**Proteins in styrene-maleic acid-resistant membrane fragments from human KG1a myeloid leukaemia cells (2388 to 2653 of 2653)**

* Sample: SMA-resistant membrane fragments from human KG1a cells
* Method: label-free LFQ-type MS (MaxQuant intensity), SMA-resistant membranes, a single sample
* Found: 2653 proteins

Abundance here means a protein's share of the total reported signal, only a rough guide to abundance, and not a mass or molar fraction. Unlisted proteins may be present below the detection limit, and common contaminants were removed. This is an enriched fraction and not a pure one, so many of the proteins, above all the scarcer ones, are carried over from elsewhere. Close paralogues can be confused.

Ribulose-phosphate 3-epimerase (RPE/RPEL1): 4 ppm; Acylglycerol kinase, mitochondrial (AGK): 4 ppm, known location: mitochondrion; Syntaxin-6 (STX6): 4 ppm, known location: Golgi and recycling endosome membrane; Synaptobrevin homolog YKT6 (YKT6): 4 ppm, known location: cytoplasm and cytosol; Equilibrative nucleobase transporter 1 (SLC43A3): 4 ppm, known location: basolateral cell membrane; MAP/microtubule affinity-regulating kinase 3 (MARK3): 4 ppm, known location: cell membrane and cell projection; Ketosamine-3-kinase (FN3KRP): 3.9 ppm; Protein phosphatase 1 regulatory subunit 7 (PPP1R7): 3.9 ppm, known location: nucleus; Bystin (BYSL): 3.9 ppm, known location: cytoplasm and nucleus; Pre-mRNA-splicing factor SYF1 (XAB2): 3.9 ppm, known location: nucleus; LIM domain and actin-binding protein 1 (LIMA1): 3.9 ppm, known location: cytoplasm and cell junction; E3 ubiquitin-protein ligase KCMF1 (KCMF1): 3.9 ppm, known location: cytoplasm and late endosome; IGL c2982_light_IGKV4-1_IGKJ1 (A0A5C2G1H9): 3.9 ppm; Ferritin heavy chain (FTH1): 3.9 ppm, known location: cytoplasm and lysosome; Ankyrin repeat domain-containing protein 17 (ANKRD17): 3.9 ppm, known location: cytoplasm and nucleus; Phosphatidylglycerophosphatase and protein-tyrosine phosphatase 1 (PTPMT1): 3.9 ppm, known location: mitochondrion; PCI domain-containing protein 2 (PCID2): 3.9 ppm, known location: cytoplasm and nucleus; CD2 antigen cytoplasmic tail-binding protein 2 (CD2BP2): 3.9 ppm, known location: cytoplasm and nucleus.
Regulator of nonsense transcripts 3B (UPF3B): 3.9 ppm, known location: nucleus and cytoplasm; GEM-interacting protein (GMIP): 3.9 ppm; COP9 signalosome complex subunit 2 (COPS2): 3.8 ppm, known location: cytoplasm and nucleus; Lipid droplet-associated hydrolase (LDAH): 3.8 ppm, known location: lipid droplet and endoplasmic reticulum; 5'(3')-deoxyribonucleotidase, cytosolic type (NT5C): 3.8 ppm, known location: cytoplasm; NADH dehydrogenase [ubiquinone] 1 alpha subcomplex subunit 7 (NDUFA7): 3.7 ppm, known location: mitochondrion; Cyclin-dependent kinase 9 (CDK9): 3.7 ppm, known location: nucleus and cytoplasm; AT-rich interactive domain-containing protein 1B (ARID1B): 3.7 ppm, known location: nucleus; Nuclear receptor coactivator 2 (NCOA2): 3.7 ppm; Evolutionarily conserved signaling intermediate in Toll pathway, mitochondrial (ECSIT): 3.7 ppm, known location: cytoplasm and nucleus; Dimethyladenosine transferase (DIMT1): 3.7 ppm, known location: nucleus and nucleoplasm; RNA-binding protein NOB1 (NOB1): 3.6 ppm, known location: nucleus; TNF receptor-associated factor 2 (TRAF2): 3.6 ppm, known location: cytoplasm; Deubiquitinase OTUD6B (OTUD6B): 3.6 ppm; Epsin-1 (EPN1): 3.6 ppm, known location: cytoplasm and cell membrane; UPF0688 protein C1orf174 (C1orf174): 3.6 ppm, known location: nucleus; Phosphatidylinositol 4-kinase alpha (PI4KA): 3.5 ppm, known location: cytoplasm and cell membrane; Protein strawberry notch homolog 1 (SBNO1): 3.5 ppm, known location: nucleus.
NBAS subunit of NRZ tethering complex (NBAS): 3.5 ppm, known location: cytoplasm and endoplasmic reticulum; Transmembrane emp24 domain-containing protein 3 (TMED3): 3.5 ppm, known location: endoplasmic reticulum and Golgi; Small ribosomal subunit protein bS1m (MRPS28): 3.5 ppm, known location: mitochondrion; Pumilio homolog 2 (PUM2): 3.5 ppm, known location: cytoplasm and cytoplasmic granule; Rho guanine nucleotide exchange factor 7 (ARHGEF7): 3.5 ppm, known location: cell junction and focal adhesion; Rho GTPase-activating protein 35 (ARHGAP35): 3.5 ppm, known location: cytoplasm and cytoskeleton; Bcl2-associated agonist of cell death (BAD): 3.5 ppm, known location: mitochondrion and cytoplasm; MICOS complex subunit MIC25 (CHCHD6): 3.4 ppm, known location: mitochondrion; Kinesin-like protein KIF2C (KIF2C): 3.4 ppm, known location: cytoplasm and cytoskeleton; Protein arginine N-methyltransferase 3 (PRMT3): 3.4 ppm, known location: cytoplasm and cytosol; Guanine nucleotide-binding protein-like 1 (GNL1): 3.4 ppm; Pseudouridylate synthase RPUSD2 (RPUSD2): 3.4 ppm; ATP-binding cassette sub-family E member 1 (ABCE1): 3.4 ppm, known location: cytoplasm and mitochondrion; Dedicator of cytokinesis protein 10 (DOCK10): 3.4 ppm, known location: nucleus and cytoplasm; Oxysterol-binding protein-related protein 11 (OSBPL11): 3.4 ppm, known location: late endosome membrane and Golgi; Damage-control phosphatase ARMT1 (ARMT1): 3.4 ppm; Nucleoprotein TPR (TPR): 3.3 ppm, known location: nucleus and nuclear pore complex; E3 ubiquitin-protein ligase MYCBP2 (MYCBP2): 3.3 ppm, known location: nucleus and cell projection.
Cullin-5 (CUL5): 3.3 ppm, known location: nucleus; Rho guanine nucleotide exchange factor 18 (ARHGEF18): 3.3 ppm, known location: cytoplasm and cytoskeleton; Endoglin (ENG): 3.3 ppm, known location: cell membrane; Guanosine-3',5'-bis(diphosphate) 3'-pyrophosphohydrolase MESH1 (HDDC3): 3.3 ppm; Zinc finger CCCH domain-containing protein 14 (ZC3H14): 3.3 ppm, known location: nucleus and cytoplasm; GTP-binding protein 4 (GTPBP4): 3.2 ppm, known location: nucleus and nucleolus; Lipid droplet-regulating VLDL assembly factor AUP1 (AUP1): 3.2 ppm, known location: endoplasmic reticulum and lipid droplet; Peptide-N(4)-(N-acetyl-beta-glucosaminyl)asparagine amidase (NGLY1): 3.2 ppm, known location: cytoplasm; Germinal center-associated signaling and motility-like protein (GCSAML): 3.2 ppm; Tumor necrosis factor ligand superfamily member 14 (TNFSF14): 3.2 ppm, known location: cell membrane and secreted; DNA-directed RNA polymerase II subunit RPB7 (POLR2G): 3.2 ppm, known location: nucleus; Hippocalcin-like protein 1 (HPCAL1/HPCA): 3.2 ppm, known location: membrane; Tubulin beta-2B chain (TUBB2B): 3.2 ppm, known location: cytoplasm and cytoskeleton; Glyoxalase domain-containing protein 4 (GLOD4): 3.2 ppm, known location: mitochondrion; Kinesin-like protein KIF2A (KIF2A): 3.2 ppm, known location: cytoplasm and cytoskeleton; Non-histone chromosomal protein HMG-17 (HMGN2): 3.1 ppm, known location: nucleus and cytoplasm; Ubiquitin-like protein 5 (UBL5): 3.1 ppm, known location: cytoplasm and nucleus; Transcription factor Sp3 (SP3): 3.1 ppm.
CCR4-NOT transcription complex subunit 9 (CNOT9): 3.1 ppm, known location: nucleus and cytoplasm; DNA primase small subunit (PRIM1): 3.1 ppm; H(+)/Cl(-) exchange transporter 7 (CLCN7): 3.1 ppm, known location: lysosome; COMM domain-containing protein 1 (COMMD1): 3.1 ppm, known location: nucleus and cytoplasm; Selenide, water dikinase 1 (SEPHS1): 3.1 ppm, known location: cell membrane and nucleus; Menin (MEN1): 3.1 ppm, known location: nucleus; Diacylglycerol O-acyltransferase 1 (DGAT1): 3.1 ppm, known location: endoplasmic reticulum; Apolipoprotein B receptor (APOBR): 3.1 ppm, known location: cell membrane; 2-oxoisovalerate dehydrogenase subunit alpha, mitochondrial (BCKDHA): 3.1 ppm, known location: mitochondrion; COMM domain-containing protein 9 (COMMD9): 3.1 ppm, known location: nucleus and cytoplasmic vesicle; SWI/SNF-related matrix-associated actin-dependent regulator of chromatin subfamily D member 2 (SMARCD2): 3.1 ppm, known location: nucleus; Dolichyl-diphosphooligosaccharide--protein glycosyltransferase subunit MAGT1 (MAGT1): 3 ppm, known location: cell membrane and endoplasmic reticulum; DDB1- and CUL4-associated factor 7 (DCAF7): 3 ppm, known location: cytoplasm and nucleus; Protein Hook homolog 3 (HOOK3): 3 ppm, known location: cytoplasm and cytoskeleton; Gamma-tubulin complex component 2 (TUBGCP2): 3 ppm, known location: cytoplasm and cytoskeleton; PDZ domain-containing protein GIPC1 (GIPC1): 2.9 ppm, known location: cytoplasm and membrane; U8 snoRNA-decapping enzyme (NUDT16): 2.9 ppm, known location: nucleus and nucleoplasm; RNA cytidine acetyltransferase (NAT10): 2.9 ppm, known location: nucleus and nucleolus.
Glycogen phosphorylase, brain form (PYGB): 2.9 ppm; ATP-dependent RNA helicase DHX8 (DHX8): 2.9 ppm, known location: nucleus; Actin-binding protein WASF2 (WASF2): 2.9 ppm, known location: cytoplasm and cytoskeleton; DENN domain-containing protein 3 (DENND3): 2.9 ppm, known location: cytoplasm; Nucleolar protein 56 (NOP56): 2.9 ppm, known location: nucleus and nucleolus; 2-hydroxyacyl-CoA lyase 2 (ILVBL): 2.8 ppm, known location: endoplasmic reticulum; Guanylate kinase (GUK1): 2.8 ppm, known location: photoreceptor inner segment and cytoplasm; Gamma-adducin (ADD3): 2.8 ppm, known location: cytoplasm and cytoskeleton; Transforming growth factor-beta-induced protein ig-h3 (TGFBI): 2.8 ppm, known location: secreted and extracellular space; Vacuolar protein-sorting-associated protein 25 (VPS25): 2.8 ppm, known location: cytoplasm and endosome membrane; WD repeat-containing protein 74 (WDR74): 2.8 ppm, known location: nucleus and nucleolus; B-cell lymphoma/leukemia 10 (BCL10): 2.8 ppm, known location: cytoplasm and perinuclear region; Gamma-taxilin (TXLNG): 2.8 ppm, known location: nucleus and cytoplasm; Pyrroline-5-carboxylate reductase 1, mitochondrial (PYCR1): 2.8 ppm, known location: mitochondrion; Solute carrier family 12 member 2 (SLC12A2): 2.7 ppm, known location: basolateral cell membrane; DNA replication complex GINS protein SLD5 (GINS4): 2.7 ppm, known location: nucleus and chromosome; Zinc finger CCCH domain-containing protein 11A (ZC3H11A): 2.7 ppm, known location: nucleus; Heat shock factor protein 1 (HSF1): 2.7 ppm, known location: nucleus and cytoplasm.
Chaperone Ric-8A (RIC8A): 2.7 ppm, known location: cytoplasm and cell cortex; Hematopoietic SH2 domain-containing protein (HSH2D): 2.7 ppm, known location: cytoplasm and nucleus; Leucine--tRNA ligase, mitochondrial (LARS2): 2.7 ppm, known location: mitochondrion; Alpha-2-macroglobulin receptor-associated protein (LRPAP1): 2.7 ppm, known location: rough endoplasmic reticulum lumen and endoplasmic reticulum; E3 ubiquitin-protein ligase ZFP91 (ZFP91): 2.7 ppm, known location: nucleus; Betaine--homocysteine S-methyltransferase 1 (BHMT/BHMT2): 2.7 ppm, known location: cytoplasm and cytosol; Guanidino acid hydrolase, mitochondrial (AGMAT): 2.7 ppm, known location: mitochondrion; Chromodomain-helicase-DNA-binding protein 1-like (CHD1L): 2.6 ppm, known location: nucleus and chromosome; Transportin-3 (TNPO3): 2.6 ppm, known location: nucleus and cytoplasm; Serine/threonine-protein phosphatase 2A 56 kDa regulatory subunit epsilon isoform (PPP2R5E): 2.6 ppm, known location: cytoplasm; Neudesin (NENF): 2.6 ppm, known location: secreted and extracellular space; Myosin light chain 4 (MYL4): 2.6 ppm; Pyrroline-5-carboxylate reductase 2 (PYCR2): 2.6 ppm, known location: cytoplasm and mitochondrion; Interferon regulatory factor 3 (IRF3): 2.6 ppm, known location: cytoplasm and nucleus; Cytochrome c oxidase assembly protein COX20, mitochondrial (COX20): 2.6 ppm, known location: mitochondrion; Golgi to ER traffic protein 4 homolog (GET4): 2.6 ppm, known location: cytoplasm and cytosol; Sodium/potassium-transporting ATPase subunit alpha-3 (ATP1A3): 2.6 ppm, known location: cell membrane; Zinc finger ZZ-type and EF-hand domain-containing protein 1 (ZZEF1): 2.6 ppm.
RING finger protein unkempt homolog (UNK): 2.6 ppm, known location: cytoplasm; Peptidyl-prolyl cis-trans isomerase E (PPIE): 2.5 ppm, known location: nucleus; Ubiquitin carboxyl-terminal hydrolase 39 (USP39): 2.5 ppm, known location: nucleus; Protein MEMO1 (MEMO1): 2.5 ppm; Rac GTPase-activating protein 1 (RACGAP1): 2.5 ppm, known location: nucleus and cytoplasm; Telomeric repeat-binding factor 2 (TERF2): 2.5 ppm, known location: nucleus and chromosome; Calcium-binding protein 39 (CAB39): 2.5 ppm, known location: cytoplasm; 28S rRNA (cytosine(4447)-C(5))-methyltransferase (NOP2): 2.5 ppm, known location: nucleus and nucleolus; BAG family molecular chaperone regulator 1 (BAG1): 2.4 ppm, known location: nucleus and cytoplasm; ADP-ribosylation factor-like protein 3 (ARL3): 2.4 ppm, known location: Golgi and cytoplasm; Mitochondrial import inner membrane translocase subunit Tim17-B (TIMM17B): 2.4 ppm, known location: mitochondrion; Transmembrane emp24 domain-containing protein 5 (TMED5): 2.4 ppm, known location: endoplasmic reticulum and Golgi; Syntaxin-binding protein 2 (STXBP2): 2.4 ppm; Centrosomal protein of 85 kDa (CEP85): 2.4 ppm, known location: cytoplasm and cytoskeleton; Interleukin-32 (IL32): 2.4 ppm, known location: secreted; Histone-lysine N-methyltransferase EHMT1 (EHMT1): 2.4 ppm, known location: nucleus and chromosome; Transmembrane anterior posterior transformation protein 1 homolog (TAPT1): 2.4 ppm, known location: cytoplasm and cytoskeleton; Pre-mRNA-splicing factor ATP-dependent RNA helicase PRP16 (DHX38): 2.4 ppm, known location: nucleus.
Protein SCAF11 (SCAF11): 2.4 ppm, known location: nucleus; Equilibrative nucleoside transporter 1 (SLC29A1): 2.4 ppm, known location: basolateral cell membrane and apical cell membrane; Annexin A4 (ANXA4): 2.4 ppm, known location: zymogen granule membrane; RNA-binding protein PNO1 (PNO1): 2.3 ppm, known location: nucleus and nucleolus; N-alpha-acetyltransferase 30 (NAA30): 2.3 ppm, known location: cytoplasm and nucleus; Protein FAM91A1 (FAM91A1): 2.3 ppm, known location: Golgi and cytoplasmic vesicle; Receptor-type tyrosine-protein phosphatase alpha (PTPRA): 2.3 ppm, known location: cell membrane and cell junction; Dynein axonemal assembly factor 10 (HZGJ): 2.3 ppm; Sepiapterin reductase (SPR): 2.3 ppm, known location: cytoplasm; Paxillin (PXN): 2.3 ppm, known location: cytoplasm and cytoskeleton; E3 ubiquitin-protein ligase RNF149 (RNF149): 2.3 ppm, known location: membrane; Integrator complex subunit 3 (INTS3): 2.3 ppm, known location: nucleus and cytoplasm; Tripartite motif-containing protein 14 (TRIM14): 2.2 ppm, known location: mitochondrion and cytoplasmic vesicle; GA-binding protein alpha chain (GABPA): 2.2 ppm, known location: nucleus; Chromatin assembly factor 1 subunit B (CHAF1B): 2.2 ppm, known location: nucleus and cytoplasm; Alpha-adducin (ADD1): 2.2 ppm, known location: cytoplasm and cytoskeleton; Ubiquitin carboxyl-terminal hydrolase 9X (USP9X): 2.2 ppm, known location: cytoplasm and cytosol; Immunoglobulin superfamily member 8 (IGSF8): 2.2 ppm, known location: cell membrane.
CD166 antigen (ALCAM): 2.2 ppm, known location: cell membrane and cell projection; NAD-dependent protein deacylase sirtuin-5, mitochondrial (SIRT5): 2.1 ppm, known location: mitochondrion and cytoplasm; 3-mercaptopyruvate sulfurtransferase (MPST): 2.1 ppm, known location: cytoplasm and mitochondrion; Retinoblastoma-associated protein (RB1): 2.1 ppm, known location: nucleus and cytoplasm; Intermembrane lipid transfer protein VPS13C (VPS13C): 2.1 ppm, known location: mitochondrion and lipid droplet; CLIP-associating protein 1 (CLASP1): 2.1 ppm, known location: cytoplasm and cytoskeleton; Serine/threonine-protein phosphatase 6 regulatory subunit 2 (PPP6R2): 2.1 ppm, known location: cytoplasm; Exocyst complex component 5 (EXOC5): 2.1 ppm, known location: cytoplasm and midbody; NADP-dependent malic enzyme, mitochondrial (ME3): 2.1 ppm, known location: mitochondrion; SH2/SH3 adapter protein NCK1 (NCK1): 2.1 ppm, known location: cytoplasm and endoplasmic reticulum; Ras-related protein Rab-35 (RAB35): 2.1 ppm, known location: cell membrane and membrane; Starch-binding domain-containing protein 1 (STBD1): 2.1 ppm, known location: preautophagosomal structure membrane and endoplasmic reticulum; ARF GTPase-activating protein GIT2 (GIT2): 2 ppm; Transmembrane emp24 domain-containing protein 1 (TMED1): 2 ppm, known location: cell membrane and endoplasmic reticulum; PH and SEC7 domain-containing protein 4 (PSD4): 2 ppm, known location: cell membrane and cell projection; N(G),N(G)-dimethylarginine dimethylaminohydrolase 1 (DDAH1): 2 ppm; STE20/SPS1-related proline-alanine-rich protein kinase (STK39): 2 ppm, known location: cytoplasm and nucleus; Myogenesis-regulating glycosidase (MYORG): 2 ppm, known location: nucleus and endoplasmic reticulum.
Transcription initiation factor IIE subunit beta (GTF2E2): 1.9 ppm, known location: nucleus; Ras-related protein Rab-4A (RAB4A): 1.9 ppm, known location: membrane and cytoplasm; Golgin subfamily A member 3 (GOLGA3): 1.9 ppm, known location: cytoplasm and Golgi; Sister chromatid cohesion protein DCC1 (DSCC1): 1.9 ppm, known location: nucleus; Protein PAXX (PAXX): 1.9 ppm, known location: nucleus and chromosome; Corrinoid adenosyltransferase MMAB (MMAB): 1.9 ppm, known location: mitochondrion; Switch-associated protein 70 (SWAP70): 1.9 ppm; IG c1078_light_IGKV1-27_IGKJ3 (A0A5C2GZG9): 1.9 ppm; E3 ubiquitin-protein ligase BRE1B (RNF40): 1.9 ppm, known location: nucleus; MMS19 nucleotide excision repair protein homolog (MMS19): 1.9 ppm, known location: nucleus and cytoplasm; Transducin-like enhancer protein 3 (TLE3): 1.9 ppm, known location: nucleus; Gamma-soluble NSF attachment protein (NAPG): 1.9 ppm, known location: membrane and Golgi; Nuclear cap-binding protein subunit 3 (NCBP3): 1.8 ppm, known location: nucleus and cytoplasm; Rap1 GTPase-GDP dissociation stimulator 1 (RAP1GDS1): 1.8 ppm, known location: cytoplasm and cytosol; Non-structural maintenance of chromosomes element 4 homolog A (NSMCE4A): 1.8 ppm, known location: nucleus and chromosome; UBX domain-containing protein 4 (UBXN4): 1.8 ppm, known location: endoplasmic reticulum and nucleus; Dimethyladenosine transferase 2, mitochondrial (TFB2M): 1.8 ppm, known location: mitochondrion; Golgin subfamily A member 2 (GOLGA2): 1.8 ppm, known location: Golgi and endoplasmic reticulum.
Isobutyryl-CoA dehydrogenase, mitochondrial (ACAD8): 1.8 ppm, known location: mitochondrion; Myeloid leukemia factor 2 (MLF2): 1.8 ppm, known location: cytoplasm and nucleus; Glutaminyl-peptide cyclotransferase-like protein (QPCTL): 1.8 ppm, known location: Golgi; N-acetyl-D-glucosamine kinase (NAGK): 1.8 ppm; Nonsense-mediated mRNA decay factor SMG9 (SMG9): 1.7 ppm; Protein bicaudal D homolog 2 (BICD2): 1.7 ppm, known location: Golgi and cytoplasm; Synergin gamma (SYNRG): 1.7 ppm, known location: cytoplasm and Golgi; PDZ and LIM domain protein 5 (PDLIM5): 1.7 ppm, known location: postsynaptic density and presynapse; Mannose-1-phosphate guanylyltransferase catalytic subunit beta (GMPPB): 1.7 ppm, known location: cytoplasm; Vacuolar protein sorting-associated protein 33A (VPS33A): 1.7 ppm, known location: cytoplasmic vesicle and late endosome membrane; Nucleoporin p54 (NUP54): 1.7 ppm, known location: nucleus and nuclear pore complex; Rho GTPase-activating protein 4 (ARHGAP4): 1.7 ppm, known location: cytoplasm; PHD finger protein 6 (PHF6): 1.7 ppm, known location: nucleus and nucleolus; CLIP-associating protein 2 (CLASP2): 1.7 ppm, known location: cytoplasm and cytoskeleton; Calcium/calmodulin-dependent protein kinase type II subunit gamma (CAMK2G): 1.7 ppm, known location: sarcoplasmic reticulum membrane; Nucleolar protein 16 (NOP16): 1.7 ppm, known location: nucleus and nucleolus; Endoribonuclease LACTB2 (LACTB2): 1.7 ppm, known location: mitochondrion; ATP-dependent RNA helicase DHX29 (DHX29): 1.7 ppm, known location: cytoplasm.
5'-nucleotidase domain-containing protein 1 (NT5DC1): 1.6 ppm; Large ribosomal subunit protein uL1m (MRPL1): 1.6 ppm, known location: mitochondrion; Mitochondrial fission 1 protein (FIS1): 1.6 ppm, known location: mitochondrion and peroxisome; Methyl-CpG-binding domain protein 1 (MBD1): 1.5 ppm, known location: nucleus and chromosome; TGF-beta-activated kinase 1 and MAP3K7-binding protein 1 (TAB1): 1.5 ppm, known location: cytoplasm and cytosol; Protein NEDD1 (NEDD1): 1.5 ppm, known location: cytoplasm and cytoskeleton; Utrophin (UTRN): 1.5 ppm, known location: postsynaptic cell membrane and cytoplasm; Splicing factor 3B subunit 5 (SF3B5): 1.5 ppm, known location: nucleus; Syntaxin-3 (STX3): 1.5 ppm, known location: apical cell membrane and nucleus; Complement C4-A (C4A/C4B): 1.5 ppm, known location: secreted and synapse; Guanine nucleotide-exchange factor SEC12 (PREB): 1.5 ppm, known location: endoplasmic reticulum and nucleus; COL1A1: 1.5 ppm; Mediator of RNA polymerase II transcription subunit 15 (MED15): 1.4 ppm, known location: cytoplasm and nucleus; GPALPP motifs-containing protein 1 (GPALPP1): 1.4 ppm; Histone H1.10 (H1-10): 1.4 ppm, known location: nucleus and chromosome; (E3-independent) E2 ubiquitin-conjugating enzyme (UBE2O): 1.4 ppm, known location: cytoplasm and nucleus; Tyrosine-protein kinase JAK1 (JAK1): 1.4 ppm, known location: endomembrane system; Tubulin-specific chaperone D (TBCD): 1.4 ppm, known location: cell junction and tight junction.
A-kinase anchor protein 1, mitochondrial (AKAP1): 1.4 ppm, known location: mitochondrion; Protein TASOR (TASOR): 1.4 ppm, known location: nucleus and chromosome; SWI/SNF-related matrix-associated actin-dependent regulator of chromatin subfamily B member 1 (SMARCB1): 1.4 ppm, known location: nucleus; Transcriptional regulator QRICH1 (QRICH1): 1.4 ppm, known location: nucleus and cytoplasm; Zinc finger CCHC domain-containing protein 3 (ZCCHC3): 1.3 ppm, known location: cytoplasm; Leucyl-cystinyl aminopeptidase (LNPEP): 1.3 ppm, known location: cell membrane and secreted; E3 ubiquitin-protein ligase TRIP12 (TRIP12): 1.3 ppm, known location: nucleus and nucleoplasm; Sequestosome-1 (SQSTM1): 1.3 ppm, known location: cytoplasmic vesicle and autophagosome; Atypical kinase COQ8A, mitochondrial (COQ8A): 1.3 ppm, known location: mitochondrion; DDB1- and CUL4-associated factor 11 (DCAF11): 1.2 ppm; cAMP-dependent protein kinase catalytic subunit alpha (PRKACA): 1.1 ppm, known location: cytoplasm and cell membrane; Phosducin-like protein 3 (PDCL3): 1.1 ppm, known location: cytoplasm and perinuclear region; Rab GTPase-activating protein 1-like, isoform 10 (RABGAP1L): 1.1 ppm; TRAF-type zinc finger domain-containing protein 1 (TRAFD1): 1.1 ppm; Pre-mRNA-splicing factor ISY1 homolog (ISY1): 1.1 ppm, known location: nucleus; 1-phosphatidylinositol 4,5-bisphosphate phosphodiesterase beta-2 (PLCB2): 1.1 ppm; High mobility group protein HMGI-C (HMGA2): 1.1 ppm, known location: nucleus; Coiled-coil domain-containing protein 50 (CCDC50): 1.1 ppm, known location: cytoplasm.
Golgi-specific brefeldin A-resistance guanine nucleotide exchange factor 1 (GBF1): 0.97 ppm, known location: Golgi and endoplasmic reticulum; Histone-lysine N-methyltransferase SETD1A (SETD1A): 0.94 ppm, known location: nucleus and chromosome; Periphilin 1 (PPHLN1): 0.93 ppm; Uncharacterized protein KIAA1143 (KIAA1143): 0.92 ppm; 3-hydroxyisobutyryl-CoA hydrolase, mitochondrial (HIBCH): 0.92 ppm, known location: mitochondrion; Diacylglycerol kinase zeta (DGKZ): 0.85 ppm, known location: nucleus and cytoplasm; Fibronectin (FN1): 0.84 ppm, known location: secreted and extracellular space; Lipopolysaccharide-responsive and beige-like anchor protein (LRBA): 0.79 ppm, known location: cell membrane and endoplasmic reticulum; Brefeldin A-inhibited guanine nucleotide-exchange protein 1 (ARFGEF1): 0.71 ppm, known location: cytoplasm and perinuclear region; Partner of Y14 and mago (PYM1): 0.53 ppm, known location: cytoplasm and nucleus; Serine/threonine-protein kinase PAK 4 (PAK4): 0.5 ppm, known location: cytoplasm; DNA-directed RNA polymerase I subunit RPA49 (POLR1E): 0.48 ppm, known location: nucleus and nucleolus; Mitotic deacetylase-associated SANT domain protein (MIDEAS): 0.47 ppm, known location: nucleus; F-box only protein 6 (FBXO6): 0.45 ppm, known location: cytoplasm.